## TG 20:1_18:2_18:3

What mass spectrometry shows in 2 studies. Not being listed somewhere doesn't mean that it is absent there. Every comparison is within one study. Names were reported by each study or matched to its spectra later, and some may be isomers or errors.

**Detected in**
- aerial parts (Arabidopsis thaliana) | 1 study
- ear skin (Mus musculus) | 1 study
- white adipose tissue (Mus musculus) | 1 study
- fruit (Solanum lycopersicum) | 1 study